**P3H3 – Procollagen-proline 3-dioxygenase, Sus scrofa [F1SLU9]**

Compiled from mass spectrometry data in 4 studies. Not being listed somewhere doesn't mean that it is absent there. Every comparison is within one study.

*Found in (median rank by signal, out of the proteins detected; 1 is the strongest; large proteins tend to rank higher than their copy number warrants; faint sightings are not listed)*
• breast [#1100 of 2200 (1 study)]
• endometrium [#2100 of 5100 (1 study)]
• anterior pituitary cells [#2800 of 6400 (1 study)]
• granulosa cells [#2700 of 4300 (1 study)]